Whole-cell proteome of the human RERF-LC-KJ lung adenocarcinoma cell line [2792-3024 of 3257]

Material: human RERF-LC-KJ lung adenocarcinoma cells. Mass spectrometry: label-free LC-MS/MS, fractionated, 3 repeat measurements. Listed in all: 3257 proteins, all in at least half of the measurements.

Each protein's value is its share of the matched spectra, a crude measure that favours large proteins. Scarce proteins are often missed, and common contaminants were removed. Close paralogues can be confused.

{"Rank": 2792, "Symbol": "FAM169A", "Amount (ppm)": 33}
{"Rank": 2793, "Symbol": "NUP50", "Amount (ppm)": 33}
{"Rank": 2794, "Symbol": "SGPP1", "Amount (ppm)": 33}
{"Rank": 2795, "Symbol": "MSTO1", "Amount (ppm)": 33}
{"Rank": 2796, "Symbol": "CLASP2", "Amount (ppm)": 33}
{"Rank": 2797, "Symbol": "PPP1R9A", "Amount (ppm)": 33}
{"Rank": 2798, "Symbol": "CPSF1", "Amount (ppm)": 33}
{"Rank": 2799, "Symbol": "LSM4", "Amount (ppm)": 33}
{"Rank": 2800, "Symbol": "DR1", "Amount (ppm)": 33}
{"Rank": 2801, "Symbol": "CAMK2G", "Amount (ppm)": 32}
{"Rank": 2802, "Symbol": "ATAD2", "Amount (ppm)": 32}
{"Rank": 2803, "Symbol": "PAK4", "Amount (ppm)": 32}
{"Rank": 2804, "Symbol": "MBD3", "Amount (ppm)": 31}
{"Rank": 2805, "Symbol": "NOP16", "Amount (ppm)": 31}
{"Rank": 2806, "Symbol": "COMMD3", "Amount (ppm)": 31}
{"Rank": 2807, "Symbol": "GADD45GIP1", "Amount (ppm)": 31}
{"Rank": 2808, "Symbol": "ZBTB8OS", "Amount (ppm)": 31}
{"Rank": 2809, "Symbol": "RRM2", "Amount (ppm)": 31}
{"Rank": 2810, "Symbol": "DDX56", "Amount (ppm)": 31}
{"Rank": 2811, "Symbol": "PPIC", "Amount (ppm)": 31}
{"Rank": 2812, "Symbol": "PELO", "Amount (ppm)": 31}
{"Rank": 2813, "Symbol": "ALAD", "Amount (ppm)": 31}
{"Rank": 2814, "Symbol": "ACOT9", "Amount (ppm)": 31}
{"Rank": 2815, "Symbol": "FDFT1", "Amount (ppm)": 31}
{"Rank": 2816, "Symbol": "PMPCB", "Amount (ppm)": 31}
{"Rank": 2817, "Symbol": "MVK", "Amount (ppm)": 31}
{"Rank": 2818, "Symbol": "CC2D1A", "Amount (ppm)": 31}
{"Rank": 2819, "Symbol": "PIGK", "Amount (ppm)": 31}
{"Rank": 2820, "Symbol": "TBL2", "Amount (ppm)": 31}
{"Rank": 2821, "Symbol": "MAP2K1", "Amount (ppm)": 31}
{"Rank": 2822, "Symbol": "TIPRL", "Amount (ppm)": 31}
{"Rank": 2823, "Symbol": "BCL2L1", "Amount (ppm)": 31}
{"Rank": 2824, "Symbol": "EEF1AKMT4", "Amount (ppm)": 31}
{"Rank": 2825, "Symbol": "GNAI1", "Amount (ppm)": 31}
{"Rank": 2826, "Symbol": "CASP8", "Amount (ppm)": 31}
{"Rank": 2827, "Symbol": "BAG5", "Amount (ppm)": 31}
{"Rank": 2828, "Symbol": "TTC4", "Amount (ppm)": 31}
{"Rank": 2829, "Symbol": "F3", "Amount (ppm)": 31}
{"Rank": 2830, "Symbol": "PTK2", "Amount (ppm)": 31}
{"Rank": 2831, "Symbol": "ARHGEF18", "Amount (ppm)": 30}
{"Rank": 2832, "Symbol": "ARMT1", "Amount (ppm)": 30}
{"Rank": 2833, "Symbol": "SYVN1", "Amount (ppm)": 30}
{"Rank": 2834, "Symbol": "NUDT15", "Amount (ppm)": 30}
{"Rank": 2835, "Symbol": "CDK7", "Amount (ppm)": 30}
{"Rank": 2836, "Symbol": "AP3S2", "Amount (ppm)": 30}
{"Rank": 2837, "Symbol": "SDHD", "Amount (ppm)": 30}
{"Rank": 2838, "Symbol": "RNF213", "Amount (ppm)": 30}
{"Rank": 2839, "Symbol": "FNBP4", "Amount (ppm)": 30}
{"Rank": 2840, "Symbol": "SNX24", "Amount (ppm)": 30}
{"Rank": 2841, "Symbol": "ATP2B1", "Amount (ppm)": 30}
{"Rank": 2842, "Symbol": "MCRIP2", "Amount (ppm)": 30}
{"Rank": 2843, "Symbol": "UBE2E2", "Amount (ppm)": 30}
{"Rank": 2844, "Symbol": "DBI", "Amount (ppm)": 30}
{"Rank": 2845, "Symbol": "SETD3", "Amount (ppm)": 30}
{"Rank": 2846, "Symbol": "GPHN", "Amount (ppm)": 30}
{"Rank": 2847, "Symbol": "RAP1GAP2", "Amount (ppm)": 30}
{"Rank": 2848, "Symbol": "MRPL50", "Amount (ppm)": 30}
{"Rank": 2849, "Symbol": "MIPEP", "Amount (ppm)": 30}
{"Rank": 2850, "Symbol": "COX7A2L", "Amount (ppm)": 30}
{"Rank": 2851, "Symbol": "TDRKH", "Amount (ppm)": 30}
{"Rank": 2852, "Symbol": "LHPP", "Amount (ppm)": 30}
{"Rank": 2853, "Symbol": "NDUFA3", "Amount (ppm)": 30}
{"Rank": 2854, "Symbol": "SH3BGRL", "Amount (ppm)": 30}
{"Rank": 2855, "Symbol": "HSCB", "Amount (ppm)": 30}
{"Rank": 2856, "Symbol": "ELOVL1", "Amount (ppm)": 30}
{"Rank": 2857, "Symbol": "TMEM11", "Amount (ppm)": 30}
{"Rank": 2858, "Symbol": "ALG13", "Amount (ppm)": 30}
{"Rank": 2859, "Symbol": "HMGN2", "Amount (ppm)": 30}
{"Rank": 2860, "Symbol": "RAP2B", "Amount (ppm)": 30}
{"Rank": 2861, "Symbol": "SPECC1L", "Amount (ppm)": 30}
{"Rank": 2862, "Symbol": "ZC3H14", "Amount (ppm)": 30}
{"Rank": 2863, "Symbol": "CTSH", "Amount (ppm)": 30}
{"Rank": 2864, "Symbol": "DDR1", "Amount (ppm)": 30}
{"Rank": 2865, "Symbol": "TAX1BP1", "Amount (ppm)": 30}
{"Rank": 2866, "Symbol": "RABGGTA", "Amount (ppm)": 30}
{"Rank": 2867, "Symbol": "FUCA2", "Amount (ppm)": 30}
{"Rank": 2868, "Symbol": "TOMM20", "Amount (ppm)": 30}
{"Rank": 2869, "Symbol": "PMF1", "Amount (ppm)": 30}
{"Rank": 2870, "Symbol": "METAP1", "Amount (ppm)": 30}
{"Rank": 2871, "Symbol": "PARN", "Amount (ppm)": 30}
{"Rank": 2872, "Symbol": "SFT2D3", "Amount (ppm)": 30}
{"Rank": 2873, "Symbol": "COBL", "Amount (ppm)": 30}
{"Rank": 2874, "Symbol": "CPSF7", "Amount (ppm)": 30}
{"Rank": 2875, "Symbol": "HLTF", "Amount (ppm)": 30}
{"Rank": 2876, "Symbol": "LDLR", "Amount (ppm)": 30}
{"Rank": 2877, "Symbol": "LRRC8D", "Amount (ppm)": 30}
{"Rank": 2878, "Symbol": "SPATS2", "Amount (ppm)": 30}
{"Rank": 2879, "Symbol": "DYNLT1", "Amount (ppm)": 30}
{"Rank": 2880, "Symbol": "NDUFB1", "Amount (ppm)": 30}
{"Rank": 2881, "Symbol": "PTPN12", "Amount (ppm)": 30}
{"Rank": 2882, "Symbol": "CDC42EP3", "Amount (ppm)": 28}
{"Rank": 2883, "Symbol": "LMF2", "Amount (ppm)": 28}
{"Rank": 2884, "Symbol": "VPS45", "Amount (ppm)": 27}
{"Rank": 2885, "Symbol": "UBL3", "Amount (ppm)": 27}
{"Rank": 2886, "Symbol": "MRPS28", "Amount (ppm)": 27}
{"Rank": 2887, "Symbol": "TP53RK", "Amount (ppm)": 27}
{"Rank": 2888, "Symbol": "CAB39L", "Amount (ppm)": 27}
{"Rank": 2889, "Symbol": "ATP5MG", "Amount (ppm)": 27}
{"Rank": 2890, "Symbol": "DNAJC5", "Amount (ppm)": 27}
{"Rank": 2891, "Symbol": "MRPL43", "Amount (ppm)": 27}
{"Rank": 2892, "Symbol": "SIL1", "Amount (ppm)": 27}
{"Rank": 2893, "Symbol": "MFAP1", "Amount (ppm)": 27}
{"Rank": 2894, "Symbol": "BCL9L", "Amount (ppm)": 27}
{"Rank": 2895, "Symbol": "MRPL15", "Amount (ppm)": 27}
{"Rank": 2896, "Symbol": "TOM1L2", "Amount (ppm)": 27}
{"Rank": 2897, "Symbol": "ZNF207", "Amount (ppm)": 27}
{"Rank": 2898, "Symbol": "LYN", "Amount (ppm)": 27}
{"Rank": 2899, "Symbol": "COA7", "Amount (ppm)": 27}
{"Rank": 2900, "Symbol": "TTN", "Amount (ppm)": 27}
{"Rank": 2901, "Symbol": "YRDC", "Amount (ppm)": 27}
{"Rank": 2902, "Symbol": "GEMIN6", "Amount (ppm)": 27}
{"Rank": 2903, "Symbol": "PUS7", "Amount (ppm)": 27}
{"Rank": 2904, "Symbol": "NUP58", "Amount (ppm)": 27}
{"Rank": 2905, "Symbol": "GPAA1", "Amount (ppm)": 27}
{"Rank": 2906, "Symbol": "CPTP", "Amount (ppm)": 27}
{"Rank": 2907, "Symbol": "NCOR2", "Amount (ppm)": 27}
{"Rank": 2908, "Symbol": "MIGA1", "Amount (ppm)": 27}
{"Rank": 2909, "Symbol": "CHRAC1", "Amount (ppm)": 27}
{"Rank": 2910, "Symbol": "REEP6", "Amount (ppm)": 27}
{"Rank": 2911, "Symbol": "NMD3", "Amount (ppm)": 27}
{"Rank": 2912, "Symbol": "RLIG1", "Amount (ppm)": 27}
{"Rank": 2913, "Symbol": "NDUFB3", "Amount (ppm)": 27}
{"Rank": 2914, "Symbol": "IRF2BPL", "Amount (ppm)": 27}
{"Rank": 2915, "Symbol": "DDX41", "Amount (ppm)": 27}
{"Rank": 2916, "Symbol": "MPV17", "Amount (ppm)": 27}
{"Rank": 2917, "Symbol": "CKS1B", "Amount (ppm)": 27}
{"Rank": 2918, "Symbol": "QRICH1", "Amount (ppm)": 27}
{"Rank": 2919, "Symbol": "GAA", "Amount (ppm)": 27}
{"Rank": 2920, "Symbol": "ZC3H13", "Amount (ppm)": 27}
{"Rank": 2921, "Symbol": "WBP2", "Amount (ppm)": 27}
{"Rank": 2922, "Symbol": "BUD23", "Amount (ppm)": 27}
{"Rank": 2923, "Symbol": "ESS2", "Amount (ppm)": 27}
{"Rank": 2924, "Symbol": "NEDD8", "Amount (ppm)": 27}
{"Rank": 2925, "Symbol": "PLA2G4A", "Amount (ppm)": 27}
{"Rank": 2926, "Symbol": "PIN4", "Amount (ppm)": 27}
{"Rank": 2927, "Symbol": "DECR2", "Amount (ppm)": 27}
{"Rank": 2928, "Symbol": "TBCE", "Amount (ppm)": 27}
{"Rank": 2929, "Symbol": "DYNLL1", "Amount (ppm)": 27}
{"Rank": 2930, "Symbol": "B3GAT3", "Amount (ppm)": 27}
{"Rank": 2931, "Symbol": "AFG2A", "Amount (ppm)": 27}
{"Rank": 2932, "Symbol": "ITGB2", "Amount (ppm)": 27}
{"Rank": 2933, "Symbol": "C1GALT1", "Amount (ppm)": 27}
{"Rank": 2934, "Symbol": "TRAPPC1", "Amount (ppm)": 27}
{"Rank": 2935, "Symbol": "AMPD3", "Amount (ppm)": 27}
{"Rank": 2936, "Symbol": "RWDD1", "Amount (ppm)": 27}
{"Rank": 2937, "Symbol": "CGGBP1", "Amount (ppm)": 27}
{"Rank": 2938, "Symbol": "MRPL38", "Amount (ppm)": 27}
{"Rank": 2939, "Symbol": "CD55", "Amount (ppm)": 27}
{"Rank": 2940, "Symbol": "LEO1", "Amount (ppm)": 27}
{"Rank": 2941, "Symbol": "PKN1", "Amount (ppm)": 27}
{"Rank": 2942, "Symbol": "STRIP1", "Amount (ppm)": 27}
{"Rank": 2943, "Symbol": "OTUD6B", "Amount (ppm)": 27}
{"Rank": 2944, "Symbol": "MCRIP1", "Amount (ppm)": 27}
{"Rank": 2945, "Symbol": "TMEM238", "Amount (ppm)": 27}
{"Rank": 2946, "Symbol": "HSBP1", "Amount (ppm)": 27}
{"Rank": 2947, "Symbol": "MTRR", "Amount (ppm)": 27}
{"Rank": 2948, "Symbol": "DHRS4", "Amount (ppm)": 27}
{"Rank": 2949, "Symbol": "SMIM20", "Amount (ppm)": 27}
{"Rank": 2950, "Symbol": "SELENOF", "Amount (ppm)": 27}
{"Rank": 2951, "Symbol": "GON7", "Amount (ppm)": 27}
{"Rank": 2952, "Symbol": "DCK", "Amount (ppm)": 27}
{"Rank": 2953, "Symbol": "KGD4", "Amount (ppm)": 27}
{"Rank": 2954, "Symbol": "TRMT2A", "Amount (ppm)": 27}
{"Rank": 2955, "Symbol": "MAFK", "Amount (ppm)": 27}
{"Rank": 2956, "Symbol": "DNAJC15", "Amount (ppm)": 27}
{"Rank": 2957, "Symbol": "CCNK", "Amount (ppm)": 27}
{"Rank": 2958, "Symbol": "CDKN2AIP", "Amount (ppm)": 27}
{"Rank": 2959, "Symbol": "CENPB", "Amount (ppm)": 27}
{"Rank": 2960, "Symbol": "PMM1", "Amount (ppm)": 27}
{"Rank": 2961, "Symbol": "RP2", "Amount (ppm)": 27}
{"Rank": 2962, "Symbol": "EXOC8", "Amount (ppm)": 27}
{"Rank": 2963, "Symbol": "YES1", "Amount (ppm)": 27}
{"Rank": 2964, "Symbol": "NDUFA4", "Amount (ppm)": 27}
{"Rank": 2965, "Symbol": "NDUFA8", "Amount (ppm)": 27}
{"Rank": 2966, "Symbol": "MRPS24", "Amount (ppm)": 27}
{"Rank": 2967, "Symbol": "BRCC3", "Amount (ppm)": 27}
{"Rank": 2968, "Symbol": "UBE2A", "Amount (ppm)": 27}
{"Rank": 2969, "Symbol": "LRFN2", "Amount (ppm)": 27}
{"Rank": 2970, "Symbol": "PAPSS1", "Amount (ppm)": 27}
{"Rank": 2971, "Symbol": "ILVBL", "Amount (ppm)": 27}
{"Rank": 2972, "Symbol": "CDIPT", "Amount (ppm)": 27}
{"Rank": 2973, "Symbol": "GTF2A1", "Amount (ppm)": 27}
{"Rank": 2974, "Symbol": "SNX8", "Amount (ppm)": 27}
{"Rank": 2975, "Symbol": "ADNP", "Amount (ppm)": 27}
{"Rank": 2976, "Symbol": "TAF10", "Amount (ppm)": 27}
{"Rank": 2977, "Symbol": "EIF4ENIF1", "Amount (ppm)": 27}
{"Rank": 2978, "Symbol": "MRPS26", "Amount (ppm)": 27}
{"Rank": 2979, "Symbol": "FKBP10", "Amount (ppm)": 27}
{"Rank": 2980, "Symbol": "PLEKHF2", "Amount (ppm)": 27}
{"Rank": 2981, "Symbol": "CNOT10", "Amount (ppm)": 27}
{"Rank": 2982, "Symbol": "PWP1", "Amount (ppm)": 27}
{"Rank": 2983, "Symbol": "HEATR6", "Amount (ppm)": 27}
{"Rank": 2984, "Symbol": "TTI1", "Amount (ppm)": 27}
{"Rank": 2985, "Symbol": "MPC2", "Amount (ppm)": 27}
{"Rank": 2986, "Symbol": "RBMS2", "Amount (ppm)": 25}
{"Rank": 2987, "Symbol": "RRAS2", "Amount (ppm)": 25}
{"Rank": 2988, "Symbol": "HDDC3", "Amount (ppm)": 25}
{"Rank": 2989, "Symbol": "RABL3", "Amount (ppm)": 25}
{"Rank": 2990, "Symbol": "DCAKD", "Amount (ppm)": 25}
{"Rank": 2991, "Symbol": "ABCA3", "Amount (ppm)": 25}
{"Rank": 2992, "Symbol": "POLR2G", "Amount (ppm)": 25}
{"Rank": 2993, "Symbol": "RAB19", "Amount (ppm)": 25}
{"Rank": 2994, "Symbol": "COMMD9", "Amount (ppm)": 25}
{"Rank": 2995, "Symbol": "GGH", "Amount (ppm)": 25}
{"Rank": 2996, "Symbol": "VMA22", "Amount (ppm)": 25}
{"Rank": 2997, "Symbol": "FUT3", "Amount (ppm)": 25}
{"Rank": 2998, "Symbol": "BUD31", "Amount (ppm)": 25}
{"Rank": 2999, "Symbol": "TTC9C", "Amount (ppm)": 25}
{"Rank": 3000, "Symbol": "ATG4C", "Amount (ppm)": 25}
{"Rank": 3001, "Symbol": "SCO2", "Amount (ppm)": 25}
{"Rank": 3002, "Symbol": "AACS", "Amount (ppm)": 25}
{"Rank": 3003, "Symbol": "IST1", "Amount (ppm)": 25}
{"Rank": 3004, "Symbol": "AAGAB", "Amount (ppm)": 25}
{"Rank": 3005, "Symbol": "RRP36", "Amount (ppm)": 25}
{"Rank": 3006, "Symbol": "DNLZ", "Amount (ppm)": 25}
{"Rank": 3007, "Symbol": "NDUFAF4", "Amount (ppm)": 25}
{"Rank": 3008, "Symbol": "ACOT1", "Amount (ppm)": 25}
{"Rank": 3009, "Symbol": "COMMD4", "Amount (ppm)": 25}
{"Rank": 3010, "Symbol": "ENOSF1", "Amount (ppm)": 25}
{"Rank": 3011, "Symbol": "NUTF2", "Amount (ppm)": 25}
{"Rank": 3012, "Symbol": "PQBP1", "Amount (ppm)": 25}
{"Rank": 3013, "Symbol": "THOC7", "Amount (ppm)": 25}
{"Rank": 3014, "Symbol": "UBE2R2", "Amount (ppm)": 25}
{"Rank": 3015, "Symbol": "CREB1", "Amount (ppm)": 25}
{"Rank": 3016, "Symbol": "FKBP2", "Amount (ppm)": 25}
{"Rank": 3017, "Symbol": "ABAT", "Amount (ppm)": 24}
{"Rank": 3018, "Symbol": "NCOR1", "Amount (ppm)": 24}
{"Rank": 3019, "Symbol": "GRAMD1B", "Amount (ppm)": 24}
{"Rank": 3020, "Symbol": "PTPN1", "Amount (ppm)": 24}
{"Rank": 3021, "Symbol": "POLB", "Amount (ppm)": 24}
{"Rank": 3022, "Symbol": "GNAQ", "Amount (ppm)": 24}
{"Rank": 3023, "Symbol": "BCKDHB", "Amount (ppm)": 24}
{"Rank": 3024, "Symbol": "LMCD1", "Amount (ppm)": 24}